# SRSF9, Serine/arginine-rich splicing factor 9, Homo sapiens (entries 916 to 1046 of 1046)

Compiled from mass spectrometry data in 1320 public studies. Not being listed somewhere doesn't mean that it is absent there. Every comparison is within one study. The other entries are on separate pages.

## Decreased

* Barrett's esophagus vs normal esophagus [esophageal biopsies from humans]: 2.2-fold (n=5)
* Httex1 72Q vs Httex1 16Q [urea-soluble insoluble fraction of human HEK293 cells transfected with huntingtin exon 1 constructs]: 1.9-fold (n=3)
* day 11 vs day 7 of culture [human hematopoietic stem cells cultured ex vivo]: 1.8-fold (n=4)
* day 12 of hepatogenic differentiation vs day 0 undifferentiated [human induced pluripotent stem cells undergoing hepatogenic differentiation]: 1.7-fold (n=4)
* day 12 of HC3X differentiation vs day 0 undifferentiated [human induced pluripotent stem cells undergoing hepatogenic differentiation]: 2.2-fold (n=4)
* day 20 of HC3X differentiation vs day 0 undifferentiated [human induced pluripotent stem cells undergoing hepatogenic differentiation]: 2.2-fold (n=4)
* testosterone, follistatin and myokine cocktail combined vs untreated [human embryonic stem cell-derived skeletal muscle myotubes (GENEA016 line) differentiated in culture]: 1.8-fold (n=3)
* follistatin vs untreated [human embryonic stem cell-derived skeletal muscle myotubes (GENEA016 line) differentiated in culture]: 2.1-fold (n=3)
* Ngn2-induced neurons (18 days) vs hiPSCs [human hiPSC-derived Ngn2-induced neurons vs human hiPSCs]: 2.9-fold (n=2)
* day 10 vs day 0 of neuronal differentiation [H9 human embryonic stem cells differentiating into induced neurons by NGN2 induction]: 1.5-fold (n=2)
* day 40 neurons vs undifferentiated iPSCs [human iPSC-derived NGN2-induced glial-free excitatory neurons (igNeurons) differentiated from iPSCs]: 2.9-fold (n=3)
* FAM134C-GFP rescue vs double knockout without rescue [human H9 embryonic stem cell-derived induced neurons at day 12 of differentiation]: 1.5-fold (n=3)
* day 7 of neuronal induction vs undifferentiated iPSCs [human iPSC-derived cells carrying doxycycline-inducible NGN2, cultured feeder-free]: 1.8-fold (n=3)
* day 14 of neuronal induction vs undifferentiated iPSCs [human iPSC-derived cells carrying doxycycline-inducible NGN2, cultured feeder-free]: 1.5-fold (n=3)
* day 60 vs day 5 of maturation, wild type [human iPSC-derived cardiomyocytes]: 16-fold (n=3)
* day 60 vs day 5 of maturation, cTnC D65A mutant [human iPSC-derived cardiomyocytes]: 17-fold (n=3)
* iPSC-derived endothelial cells (day 21) vs undifferentiated iPSCs [human iPSC-derived endothelial cells vs human induced pluripotent stem cells]: 3-fold (n=3)
* passage 0 vs day 17 of differentiation [human induced pluripotent stem cells differentiated into keratinocytes in culture]: 1.6-fold (n=5)
* day 10 of neuronal differentiation vs undifferentiated iPSCs [human KOLF2.1J iPSCs differentiated into neurons in culture]: 1.5-fold (n=5)
* day 14 of neuronal differentiation vs undifferentiated iPSCs [human KOLF2.1J iPSCs differentiated into neurons in culture]: 1.8-fold (n=5)
* day 21 of neuronal differentiation vs undifferentiated iPSCs [human KOLF2.1J iPSCs differentiated into neurons in culture]: 1.8-fold (n=5)
* day 28 of neuronal differentiation vs undifferentiated iPSCs [human KOLF2.1J iPSCs differentiated into neurons in culture]: 2-fold (n=5)
* day 21 of differentiation vs day 0 iPSCs [human Ff-I01 iPSCs differentiated into hepatocyte-like cells in 2D culture]: 1.7-fold (n=3)
* apical-out suspension culture vs Matrigel culture, both in differentiation medium for 6 days [human jejunal enteroids derived from adult stem cells]: 1.8-fold (n=4)
* MYLIP knockdown vs non-targeting control [lysosomes isolated by Lyso-IP from human K562 CRISPRi cells (total lysosomal extract)]: 1.6-fold (n=3)
* ATP6V1E1 knockdown vs non-targeting control [lysosomes isolated by Lyso-IP from human K562 CRISPRi cells (total lysosomal extract)]: 2.5-fold (n=3)
* day 34 vs day 22 of differentiation [kidney organoids differentiated from human induced pluripotent stem cells]: 1.6-fold (n=3)
* differentiation day 2 (48 h) vs proliferating myoblasts (day -1) [immortalized human KM155C25 skeletal muscle satellite cells]: 1.4-fold (n=3)
* differentiation day 3 (72 h) vs proliferating myoblasts (day -1) [immortalized human KM155C25 skeletal muscle satellite cells]: 1.5-fold (n=3)
* differentiation day 4 (96 h) vs proliferating myoblasts (day -1) [immortalized human KM155C25 skeletal muscle satellite cells]: 1.6-fold (n=3)
* hepatocellular carcinoma vs intrahepatic cholangiocarcinoma on normal liver [fresh-frozen tumour tissue from patients with liver or bile duct cancers]: 2.8-fold (n=6)
* classical Hodgkin lymphoma cells vs small lymphocytic lymphoma cells [laser-microdissected cells from FFPE lymph node tissue of a patient with composite lymphoma]: 2.2-fold (n=4, technical repeats)
* cisplatin-resistant vs cisplatin-sensitive [human MDA-MB-231 triple-negative breast cancer cells]: 1.6-fold (n=3)
* cisplatin-resistant vs cisplatin-sensitive [human MDA-MB-231 triple-negative breast cancer cells]: 1.7-fold (n=3)
* palbociclib (7 days) vs DMSO, in serum-containing medium [human MDA-MB-231 breast cancer cells]: 1.5-fold (n=2)
* palbociclib (7 days) vs DMSO, serum-free medium for the last 24 h [human MDA-MB-231 breast cancer cells]: 1.5-fold (n=3)
* differentiation time point 10 vs time point 1 [human iPSC-derived patterned motor neurons]: 2.6-fold (n=2)
* MEK inhibitor (72 h) vs DMSO [human high-grade serous ovarian cancer cells]: 1.6-fold (n=3)
* day 59 duct-like organoids vs day 13 pancreatic progenitors [pancreatic cells differentiated in vitro from human embryonic stem cell line HUES8]: 1.9-fold (n=3)
* STAU1 knockdown vs control [human RD embryonal rhabdomyosarcoma cells]: 1.7-fold (n=3)
* day 18 vs day 0 of neuronal induction, 2D culture [human ReNcell neural stem cells differentiated into neurons]: 1.7-fold (n=2)
* day 18 vs day 0 of neuronal induction, 3D culture [human ReNcell neural stem cells differentiated into neurons]: 1.4-fold (n=2)
* differentiation for 10 days vs undifferentiated, wild type [human SH-SY5Y neuroblastoma cells]: 1.7-fold (n=3)
* Sertoli cell only syndrome vs obstructive azoospermia with normal spermatogenesis [formalin-fixed paraffin-embedded testis biopsies from men with azoospermia]: 1.8-fold (n=9)
* PMA-differentiated M0 macrophages vs undifferentiated THP-1 monocytes [PMA-differentiated human THP-1 macrophages vs human THP-1 cells]: 1.5-fold (n=3)

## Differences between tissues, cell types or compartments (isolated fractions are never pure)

* embryonal carcinoma cells vs foreskin fibroblasts [Homo sapiens]: 3.6-fold higher (n=3)
* late vs early endosomes, infected without amphotericin B [Homo sapiens A549 cells]: 1.8-fold lower (n=3)
* primary adipocytes vs stromal vascular fraction [Homo sapiens]: 2.3-fold lower (n=7)
* nucleus vs cytosol, resting cells [Homo sapiens CD4+ T cells]: 4.8-fold higher (n=3)
* isolated cerebral vessels vs bulk cortical tissue [cortical brain tissue of healthy adult humans]: 7.4-fold higher (n=4)
* nucleus vs cytoplasm in mock-infected cells [Homo sapiens cultured cells]: 160-fold higher (n=4)
* embryonic stem cells vs foreskin fibroblasts [Homo sapiens]: 4.5-fold higher (n=3)
* epithelium overlying fibroblastic foci vs IPF alveoli [laser-capture microdissected formalin-fixed lung tissue from humans]: 1.6-fold higher (n=11)
* fibroblasts vs iPSCs [Homo sapiens]: 1.7-fold lower (n=3)
* foreskin fibroblasts vs H9 embryonic stem cells [Homo sapiens]: 1.5-fold lower (n=3)
* foreskin fibroblasts vs HS980 embryonic stem cells [Homo sapiens]: 1.4-fold lower (n=3)
* nuclear vs cytoplasmic fraction, mock-infected [Homo sapiens foreskin fibroblasts]: 11-fold higher (n=3)
* nuclear fraction vs cytoplasmic fraction [Homo sapiens HEK293F cells]: 82-fold higher (n=4)
* microsomes vs cell lysate [human HEK293T cells expressing cleavable epitope-tagged REEP5]: 2.6-fold higher (n=3)
* microsomes vs cell lysate [human HEK293T cells expressing cleavable epitope-tagged SEC61b]: 3.3-fold higher (n=3)
* hepatic stellate cells vs hepatocytes [Homo sapiens]: 2.6-fold higher (n=3)
* HT-29 cells vs iPSCs [Homo sapiens]: 1.4-fold lower (n=3)
* HUVECs vs iPSCs [Homo sapiens]: 2.9-fold lower (n=3)
* neurites vs somata, wild-type ZNF804A [Homo sapiens iPSC-derived cortical neurons]: 2.2-fold lower (n=5)
* 100,000 g pellet vs 10,000 g pellet [extracellular vesicles from conditioned medium of human Jurkat cells]: 1.5-fold lower (n=3)
* KURAMOCHI vs CAOV3 cells [Homo sapiens]: 1.9-fold lower (n=6)
* liver sinusoidal endothelial cells vs hepatocytes [Homo sapiens]: 2.4-fold higher (n=3)
* MCF-7 vs HEK293 cells [Homo sapiens]: 2-fold lower (n=3)
* MoVes vs small EVs [extracellular vesicles from human MDA-MB-231 breast cancer cells]: 4.4-fold lower (n=3)
* nucleus vs whole cell input [human neural stem cells]: 4.3-fold higher (n=4)
* nucleus vs cytosol [human neural stem cells]: 5.5-fold higher (n=4)
* stroma vs tumor epithelium [Homo sapiens]: 2.5-fold lower (n=15)
* PC3 vs 22RV1 cells, both vehicle controls in full medium [Homo sapiens]: 2.5-fold lower (n=2)
* spinal cord vs cerebral cortex [formalin-fixed paraffin-embedded mid-gestation human fetal brain tissue (14-16 gestational weeks)]: 2.2-fold lower (n=6)
* small membrane-bound remnants vs cell lysate [human SW480 colorectal cancer cells]: quantified only in SW480 lysate (n=3)
* small membrane-bound remnants vs cell lysate [human SW620 colorectal cancer cells]: 2.8-fold lower (n=3)

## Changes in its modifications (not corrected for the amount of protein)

* K36 ubiquitination (GlyGly-Lys) (Q13242): SARS-CoV-2 infection (24 h) vs mock [human A549-ACE2 cells]: 2.6-fold lower (n=4)
* S189 phosphorylation (Q13242): MRTX1257 (24 h) vs DMSO [human MIA PaCa-2 pancreatic cancer cells]: 1.3-fold lower (n=4)
* S189 phosphorylation (Q13242): USP7 inhibitor (2 h) vs untreated [human retinal pigment epithelial cells]: 1.6-fold lower (n=3)
* S189 phosphorylation (Q13242): USP7 inhibitor (4 h) vs untreated [human retinal pigment epithelial cells]: 2.5-fold lower (n=2)
* S189 phosphorylation (Q13242): MRTX1257 (72 h) vs DMSO [human SW837 colorectal cancer cells]: 1.5-fold lower (n=4)
* S189 phosphorylation (Q13242): hypoxia and glucose deprivation vs normoxia and glucose-replete [human T24 bladder cancer cells]: 1.9-fold higher (n=3)
* S189 and/or S193 phosphorylation (Q13242): 2 µM rosiglitazone vs solvent control [differentiated human SGBS adipocytes at day 12]: 1.7-fold higher (n=4)
* S189 and/or S193 phosphorylation (Q13242): differentiated adipocytes (solvent) vs preadipocytes [differentiated human SGBS adipocytes at day 12 vs human SGBS preadipocytes]: 53-fold lower (n=4)
* S193 phosphorylation (Q13242): activation for 6 h vs unstimulated [human Jurkat T cells]: 1.6-fold lower (n=3)
* S193 phosphorylation (Q13242): cisplatin for 24 h vs untreated, V5-CT45 cells [human OVCAR5 ovarian cancer cells]: 3.6-fold higher (n=4)
* S193 phosphorylation (Q13242): USP7 inhibitor (2 h) vs untreated [human retinal pigment epithelial cells]: 1.5-fold lower (n=3)
* S193 phosphorylation (Q13242): USP7 inhibitor (4 h) vs untreated [human retinal pigment epithelial cells]: 2.4-fold lower (n=2)
* S193 phosphorylation (Q13242): 8 days vs 0 min of differentiation [human pluripotent stem cells differentiating into cerebral organoids]: 1.5-fold higher (n=4)
* S195 phosphorylation (Q13242): MRTX1257 (24 h) vs DMSO [human MIA PaCa-2 pancreatic cancer cells]: 1.9-fold higher (n=4)
* S195 phosphorylation (Q13242): kinase-dead DYRK1A(K188R)-SFB vs wild-type DYRK1A-SFB overexpression [human RPE-1 retinal pigment epithelial cells]: 7.5-fold lower (n=4)
* S199 phosphorylation (Q13242): kinase-dead DYRK1A(K188R)-SFB vs wild-type DYRK1A-SFB overexpression [human RPE-1 retinal pigment epithelial cells]: 2-fold lower (n=4)
* S204 phosphorylation (Q13242): VEGFA (5 min) vs untreated [human coronary artery endothelial cells in culture]: 2.1-fold higher (n=4)
* S204 phosphorylation (Q13242): VEGFA (15 min) vs untreated [human coronary artery endothelial cells in culture]: 3.3-fold higher (n=4)
* S204 phosphorylation (Q13242): cisplatin for 24 h vs untreated, V5-CT45 cells [human OVCAR5 ovarian cancer cells]: 1.6-fold lower (n=4)
* S204 phosphorylation (Q13242): USP7 inhibitor (2 h) vs untreated [human retinal pigment epithelial cells]: 1.7-fold lower (n=3)
* S204 phosphorylation (Q13242): USP7 inhibitor (4 h) vs untreated [human retinal pigment epithelial cells]: 1.9-fold lower (n=2)
* S204 phosphorylation (Q13242): okadaic acid vs untreated [human retinal pigment epithelial cells]: 1.4-fold lower (n=3)
* S204 phosphorylation (Q13242): DYRK1B-SFB overexpression (doxycycline, 36 h) vs DYRK1B control line [human RPE1 epithelial cells]: 1.4-fold lower (n=2)
* S204 phosphorylation (Q13242): 2 µM rosiglitazone vs solvent control [differentiated human SGBS adipocytes at day 12]: 6.8-fold higher (n=4)
* S204 phosphorylation (Q13242): differentiated adipocytes (solvent) vs preadipocytes [differentiated human SGBS adipocytes at day 12 vs human SGBS preadipocytes]: 180-fold lower (n=4)
* S204 phosphorylation (Q13242): MRTX1257 (24 h) vs DMSO [human SW837 colorectal cancer cells]: 1.5-fold higher (n=4)
* S204 phosphorylation (Q13242): 10 µM L41 (72 h) vs untreated [human U251 glioblastoma cells]: 1.6-fold higher (n=4)
* S208 phosphorylation (Q13242): DYRK1B-SFB overexpression (doxycycline, 36 h) vs DYRK1B control line [human RPE1 epithelial cells]: 1.5-fold lower (n=2)
* S211 phosphorylation (Q13242): monkeypox virus infection (24 h) vs mock [human foreskin fibroblast HFF-1 cells]: 1.8-fold lower (n=5)
* S211 phosphorylation (Q13242): activation for 6 h vs unstimulated [human Jurkat T cells]: 1.9-fold higher (n=3)
* S211 phosphorylation (Q13242): cisplatin for 24 h vs untreated, V5-CT45 cells [human OVCAR5 ovarian cancer cells]: 1.6-fold lower (n=4)
* S211 phosphorylation (Q13242): USP7 inhibitor (2 h) vs untreated [human retinal pigment epithelial cells]: 1.9-fold lower (n=3)
* S211 phosphorylation (Q13242): USP7 inhibitor (4 h) vs untreated [human retinal pigment epithelial cells]: 1.9-fold lower (n=2)
* S211 phosphorylation (Q13242): okadaic acid vs untreated [human retinal pigment epithelial cells]: 1.3-fold lower (n=3)
* S211 phosphorylation (Q13242): 2 µM rosiglitazone vs solvent control [differentiated human SGBS adipocytes at day 12]: 1.6-fold lower (n=4)
* S211 phosphorylation (Q13242): differentiated adipocytes (solvent) vs preadipocytes [differentiated human SGBS adipocytes at day 12 vs human SGBS preadipocytes]: 2.7-fold lower (n=4)
* S211 phosphorylation (Q13242): 4 days vs 0 min of differentiation [human pluripotent stem cells differentiating into cerebral organoids]: 1.4-fold higher (n=4)
* S211 phosphorylation (Q13242): 8 days vs 0 min of differentiation [human pluripotent stem cells differentiating into cerebral organoids]: 1.6-fold higher (n=4)
* S211 phosphorylation (Q13242): LB-100 (4 µM, 12 h) vs untreated [human SW-480 colorectal adenocarcinoma cells]: 1.7-fold lower (n=4)
* S211 and/or Y214 phosphorylation (Q13242): regorafenib, selumetinib, vemurafenib and GDC-0994 combination vs vehicle [human SW620 colorectal carcinoma cells]: 1.5-fold higher (n=2)
* S216 phosphorylation (Q13242): carboplatin vs untreated, control siRNA [human 59M ovarian cancer cells]: 2.3-fold lower (n=4)
* S216 phosphorylation (Q13242): osimertinib-resistant AZR4 vs sensitive parental, both treated with 50 nM osimertinib for 1 h [human H1975 lung adenocarcinoma cells]: 1.6-fold lower (n=3)
* S216 phosphorylation (Q13242): monkeypox virus infection (24 h) vs mock [human foreskin fibroblast HFF-1 cells]: 1.7-fold lower (n=5)
* S216 phosphorylation (Q13242): cardiac progenitor cell EVs (30 min) vs PBS [human HMEC-1 microvascular endothelial cells]: 1.8-fold lower (n=3)
* S216 phosphorylation (Q13242): activation for 6 h vs unstimulated [human Jurkat T cells]: 1.8-fold higher (n=3)
* S216 phosphorylation (Q13242): USP7 inhibitor (2 h) vs untreated [human retinal pigment epithelial cells]: 2.5-fold lower (n=3)
* S216 phosphorylation (Q13242): USP7 inhibitor (4 h) vs untreated [human retinal pigment epithelial cells]: 2.5-fold lower (n=2)
* S216 phosphorylation (Q13242): 2 µM rosiglitazone vs solvent control [differentiated human SGBS adipocytes at day 12]: 1.6-fold lower (n=4)
* S216 phosphorylation (Q13242): LB-100 (4 µM, 12 h) vs untreated [human SW-480 colorectal adenocarcinoma cells]: 1.7-fold lower (n=4)
* S216 phosphorylation (Q13242): hypoxia and glucose deprivation vs normoxia and glucose-replete [human T24 bladder cancer cells]: 2.3-fold lower (n=3)
* Y214 phosphorylation (Q13242): USP7 inhibitor (2 h) vs untreated [human retinal pigment epithelial cells]: 1.4-fold lower (n=3)
* Y214 phosphorylation (Q13242): USP7 inhibitor (4 h) vs untreated [human retinal pigment epithelial cells]: 1.3-fold lower (n=2)
* Y70 tyrosine phosphorylation (Q13242): CSK inhibitor (15 min) vs DMSO [human DOHH2 B-cell lymphoma cells]: 1.6-fold higher (n=3)
* Y70 tyrosine phosphorylation (Q13242): CSK inhibitor (120 min) vs DMSO [human DOHH2 B-cell lymphoma cells]: 3-fold higher (n=3)
* Y70 phosphorylation (Q13242): regorafenib, selumetinib, vemurafenib and GDC-0994 combination vs vehicle [human SW620 colorectal carcinoma cells]: 1.5-fold lower (n=2)